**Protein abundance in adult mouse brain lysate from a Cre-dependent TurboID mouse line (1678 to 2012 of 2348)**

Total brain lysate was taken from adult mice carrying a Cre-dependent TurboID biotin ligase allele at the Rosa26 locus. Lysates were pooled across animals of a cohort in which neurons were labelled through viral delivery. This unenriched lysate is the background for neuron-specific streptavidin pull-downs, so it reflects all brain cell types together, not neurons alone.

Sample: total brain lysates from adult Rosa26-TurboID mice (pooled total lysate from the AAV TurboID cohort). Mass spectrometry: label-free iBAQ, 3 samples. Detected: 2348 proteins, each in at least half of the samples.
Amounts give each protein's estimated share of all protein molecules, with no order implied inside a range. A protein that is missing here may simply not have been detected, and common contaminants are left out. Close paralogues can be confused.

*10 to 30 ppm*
Abcb7
Abraxas2
Ache
Acot9
Acox1
Acsf3
Acss2
Adam11
Adcy2
Agap2
Agl
Agpat3
Aldh3a2
Ank3
Ap1m1
Ap3m1
Apbb1
Aplp1
Arih1
Arsb
Asap1
Asns
Asphd2
Astn1
Atg7
Atp8a1
Atp9a
Atrx
Bag5
Bcl7a/Bcl7b/Bcl7c
C2cd4c
Cabp1
Camkk1
Camkk2
Capn5
Carmil2
Cat
Ccar2
Ccdc185
Cdc42ep4
Chgb
Chl1
Ckap4
Ckap5
Clip2
Cmpk2
Coasy
Copa
Cpne1
Csde1
Ctnna1
Ctnnd1
Cttnbp2
Cul1
Cul4b
D430041D05Rik
Dclk2
Dcps
Dgkb
Dhdh
Dnajb4
Drg2
Dst
Eftud2
Eif3a
Eif3b
Eif3c
Eif3e
Eif3f
Eif3l
Eif4g1
Elmo2
Emc1
Eprs1
Ermp1
Exoc3
Exoc8
Faf2
Fam114a2
Farsb
Fech
Fermt2
Fkbp8
Fnbp1
Fsd1l
Fubp1
Fxr1
Gabbr1
Gabrg2/Gabrg1
Gapvd1
Gclc
Get4
Gfra2
Gga3
Ggps1
Ggt7
Gmpr
Gnl1
Golga7/GOLGA7B
Golph3
Gpc1
Gprin3
Gria3
Grm5
Gsk3a
Gstm7
Haghl
Hars1
Hccs
Hcn1
Hdlbp
Hip1r
Hnrnpul1
Hook3
Ipo7
Itsn1
Kcnj9
Kctd16
Kpna3
Lap3
Lgi3
Llgl1
Map2k6
Map7d1
Map7d2
Mapk8ip3
Mark2
Mars1
Metap2
Mrps22
Mrtfb
Mthfd1
Mtx1
Myo1d
Nae1
Nans
Nbea
Nectin1
Nedd4
Nherf2
Nop56
Nrxn3
Nt5c2
Nudcd3
Oga
Otud6b
Padi2
Pex14
Pfas
Pgm3
Pitpnm2
Plcxd3
Plpbp
Plxna4
Ppm1f
Ppp6r2
Prkag2/Prkag1
Prkcd
Prkra
Prpf19
Prpsap2
Prrt3
Psmd5
Psmd6
Ptbp1
Ptgr3
Puf60
Rab3gap2
Rab8a
Rabl6
Rapgef2
Rapgef4
Rasal2
Rbm14
Relch
Rgs14
Rnmt
Sbf1
Scg3
Selenbp2/Selenbp1
Sf3a3
Sf3b1
Sh3gl3
Slc25a27
Slc27a1
Slc39a6
Slc7a5
Slk
Smarce1
Smc1a
Smpd3
Sms
Snrnp40
Snrpa1
Snta1
Sptb
Sptbn4
Srpk2
Srrt
Stat1
Strn
Stxbp5
Sugp2
Syt12
Tfrc
Th
Tiam2
Trio
U2af2
Uba2
Usp10
Usp11
Usp15
Vps50
Vps52
Wfs1
Wipf3
Wnk2
Xpo7
Znf326

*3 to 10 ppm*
1810009N02Rik
Aarsd1
Abcf3
Abhd16a
Acsl1
Acy1
Adgrl3
Adsl
Ajm1
Akap12
Aox1
Arhgap23
Arhgap35
Arpc1b
Atat1
Ate1
Atg9a
Bcas3
Becn1
Btbd17
Btbd8
Cacnb4
Cars1
Ccdc22
Chmp2a
Clip1
Clstn1
Cnot1
Cnr1
Cntn2
Coro2a
Coro7
Cpsf6
Crat
Crkl
Cul4a
Ddc
Ddi2
Dlgap2
Dnajc7
Enah
Evi5l
Exoc2
Faah
Fmr1
Gak
Gcdh
Gdpgp1
Glyr1
Hmgcs1
Hspa2
Ide
Igtp/Irgm2
Iqsec3
Itgav
Kif3a
Kpna4
Limch1
Lpcat1
Lztfl1
Mbnl2/Mbnl1
Mrps31
Mrps35
Mtmr7
Nisch
Nit1
Nomo1
Nucb2
Osbpl9
Oxsr1
Pam
Pde4b
Pdxdc1
Pgs1
Ppfia2
ppp2r5d
Prep
Prrc2c
Psip1
Ptpn9
Ptprn
Rabep1
Reep1
Rimbp2
Sec23a
Sec24b
Shank1
Sipa1l1
Slc27a4
Smarcc2
Snrnp200
Spart
Specc1
Srgap3
Strip1
Strn3
Stt3a
Synrg
Syt3/Syt9
Tcp11l1
Thrap3/Bclaf1
Tjp1
Tm9sf2
Tpm2
Trim46
Ttyh3
Tuba8
Ubac1
Uggt1
Unc13a
Upf1
Vac14
Vipas39
Vps16
Vps26b